60S ribosomal protein L5 (I79_012334), Cricetulus griseus

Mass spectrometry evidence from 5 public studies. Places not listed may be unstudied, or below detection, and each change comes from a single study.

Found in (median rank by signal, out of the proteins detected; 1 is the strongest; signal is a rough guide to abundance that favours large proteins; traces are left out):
- V79 cells; no. 48 of 2200 (1 study)
- CHO-K1 cells; no. 230 of 4400 (3 studies, 110 to 1200)
- CHO-K1GS cells; no. 1200 of 4700 (1 study)

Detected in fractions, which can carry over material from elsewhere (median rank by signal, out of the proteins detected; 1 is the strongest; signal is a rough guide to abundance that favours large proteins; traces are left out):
- CHO cells, subcellular fractions pooled; no. 64 of 4600 (1 study)